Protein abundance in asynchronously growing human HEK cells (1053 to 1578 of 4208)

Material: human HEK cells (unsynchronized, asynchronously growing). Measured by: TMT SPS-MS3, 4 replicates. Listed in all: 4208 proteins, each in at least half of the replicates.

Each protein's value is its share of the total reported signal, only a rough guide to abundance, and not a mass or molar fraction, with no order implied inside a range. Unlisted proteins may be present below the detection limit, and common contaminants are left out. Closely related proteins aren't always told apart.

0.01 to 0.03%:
A0A096LPI6, Uncharacterized protein
A0A1W2PRB8, Cofactor required for Sp1 transcriptional activation subunit 6
A0A3B3ISV5, Leucine-rich repeat-containing protein 57
AASDHPPT
ABCB10
ABCF3
ABRAXAS2
ACAA2
ACACA
ACAD9
ACADS
ACADSB
ACOT13
ACOX1
ACTR10
ACTR1A
ACTR2
ADK
ADNP
ADSS2
AFG2B
AGK
AIFM2
AIP
AKAP8
AKAP8L
ALDH3A2
ALDH9A1
ANAPC1
ANAPC4
ANAPC7
ANLN
ANP32E
ANXA11
ANXA3
AP2A2
AP2M1
AP3M1
APIP
ARHGAP12
ARHGAP29
ARHGEF7
ARMC10
ARMT1
ARPC3
ARPC5
ASH2L
ASMTL
ASRGL1
ATAD1
ATAD3A
ATAD3B
ATG16L1
ATG7
ATP2B1
ATP6AP1
ATXN10
BCAT2
BCCIP
BCL2L1
BIRC6
BOLA2
BSG
BTAF1
BTF3
BZW1
CAB39
CALD1
CALM2
CAPG
CAPN2
CAPZA1
CARMIL1
CAST
CAVIN1
CBX1
CCAR1
CDC27
CDC42BPA
CDC42BPB
CDC5L
CDCP1
CDK1
CDK11A
CDK2
CDK5
CELF1
CEP170
CHAF1B
CHD3
CHERP
CISD1
CLIC4
CLIP1
CNP
COPZ1
CORO1B
COTL1
CPNE1
CPNE3
CPSF3
CPSF7
CPT1A
CRIP1
CRNKL1
CSNK2B
CSTF3
CTNNBL1
CTNND1
CTPS2
CTSB
CUL3
CUL5
CWF19L1
CYC1
CYFIP1
CYP51A1
DAB2
DCTN4
DCUN1D1
DDAH1
DDX20
DDX39A
DDX56
DEK
DENR
DERA
DFFA
DHRS2
DHX36
DHX40
DIMT1
DLD
DLG1
DLST
DNAJA4
DNAJC2
DNM2
DNM3
DPM1
DPYSL5
DST
DSTN
DTYMK
DYNC1LI2
EEF1E1
EEFSEC
EFHD2
EHD4
EIF1AX
EIF2AK2
EIF2S3
EIF3F
EIF3K
EIF4E
EIF4G3
EIF5
ELAVL1
ELP2
ELP3
EMG1
ENO2
EPB41
EPS15L1
ERC1
EXOC3
EXOSC8
EXOSC9
FABP6
FAM120A
FAM50A
FAT1
FDPS
FHL1
FKBP3
FUBP3
G3BP2
GAA
GAK
GET3
GFPT1
GFUS
GGCT
GIGYF2
GLO1
GLS
GLUL
GNL3L
GOLGA5
GOLGB1
GPS1
GSN
GSTK1
GSTZ1
GTF3C1
H0Y858, Toll-like receptor 9
H0YHG0, DnaJ homolog subfamily C member 14
H1-10
H1-2
H2AX
H2AZ2
H2BC13
HADH
HDAC2
HDDC2
HECTD1
HELLS
HIP1R
HIRIP3
HMBS
HMGN2
HNRNPF
HSD17B10
HSD17B11
HSD17B12
HSPH1
IDH3A
ILK
IMPA1
IPO4
IREB2
ITGB4
KIF1B
KIF2C
KPNA2
KPNA6
L2HGDH
LARP1
LARP4B
LAS1L
LEMD3
LGALS3
LIG3
LMAN1
LMAN2
LSG1
LSM2
LUC7L2
LYPLA2
MACROH2A2
MAGEA9
MAGOHB
MAK16
MAP1B
MAPT
MCCC2
MCTS1
MDC1
ME2
MLEC
MMS19
MMTAG2
MPI
MRPL1
MRPL12
MRPL19
MRPL45
MRPL9
MRPS27
MRPS31
MRPS7
MSH6
MTA1
MTCH2
MTHFD2
MVP
MYG1
MYO5A
NACA
NAPG
NARS2
NCBP1
NDC80
NDRG2
NDUFB3
NFKB1
NFKB2
NHLRC2
NIFK
NOC4L
NOL10
NOL11
NOL6
NOMO2
NRAS
NSDHL
NSFL1C
NSUN5
NT5C
NTPCR
NUDCD1
NUFIP2
NUP133
NUP153
NUP188
NUP62
NUP88
NXF1
NXN
OSBP
P4HA1
PAFAH1B1
PAIP1
PAM
PARN
PBK
PCK2
PCM1
PCNP
PCYOX1
PDCL3
PDLIM7
PDXDC1
PEX14
PFDN2
PFDN5
PFN2
PGAM5
PGM3
PHIP
PITRM1
PKP2
PKP3
PLAA
PM20D2
PNPLA6
POGZ
POLA1
POLB
POLD1
POLE
POLR1B
POLR1G
POLRMT
PPCS
PPIF
PPIL4
PPP1CC
PPP2CA
PPP4R3A
PPT1
PRKACB
PRKCD
PRPS1
PRPSAP1
PRPSAP2
PSAP
PSMA2
PSMB1
PSMB3
PSMD14
PSMD4
PSMD5
PSMD6
PSMD8
PSME2
PTGR1
PTPN11
PTPN23
PTPN6
PUM1
PWP2
PXN
QSOX2
RAB10
RAB11B
RAB34
RAB3B
RAB3GAP2
RAB9A
RABGGTA
RAC1
RANBP3
RANBP9
RAP1B
RB1
RBBP6
RBM10
RBM4
RBP1
RCL1
RCOR1
REXO2
RFC1
RFC2
RFC3
RFC5
RGS10
RHEB
RHOT1
RHPN2
RIF1
RIPK1
RNF20
RNF40
RNH1
RNMT
RPL15
RPL21
RPL23
RPL27
RPL27A
RPL29
RPL8
RPN2
RPS14
RPS26
RTRAF
S100A10
SAE1
SARS
SART1
SCYL1
SEC23A
SEC23B
SEC24C
SEC24D
SEPTIN11
SEPTIN8
SERPINB5
SERPINB6
SF1
SFXN1
SGTA
SH3BGRL
SH3GL1
SH3PXD2B
SLC16A3
SLC25A24
SLC2A1
SLC4A1AP
SLC7A5
SMARCA4
SMARCC1
SMARCC2
SMARCD2
SMC5
SMNDC1
SNRPB2
SNRPC
SNW1
SNX2
SNX5
SNX9
SPAG9
SPRYD4
SPTLC1
SREK1
SRI
SRP14
SRP68
SRPRA
SSR1
STAG2
STAT1
STAU1
STK24
STRBP
STT3A
STUB1
STX5
SUCLG1
SUGP1
SULT1A1
SUN1
SUPT6H
SYAP1
TAF15
TARDBP
TBC1D15
TBCB
TFAM
THOC1
THOC2
TIMELESS
TIMM44
TK1
TKFC
TM9SF2
TMEM263
TMOD3
TNKS1BP1
TOMM22
TOX4
TRIM32
TRIP12
TRIP13
TRMT1L
TRUB1
TUBA4A
TXNRD1
UAP1
UBA2
UFL1
UGDH
UGP2
UQCRC1
URB1
USP11
USP15
USP47
USP9X
UTP11
UTP6
VAPB
VASP
VPS13C
VPS26A
VPS33B
WAPL
WDHD1
WDR70
WDR75
WNK1
WRNIP1
XAB2
XPNPEP1
XRCC4
YBX1
YBX3
YKT6
YME1L1
YTHDC2
ZC3H15
ZFR
ZRANB2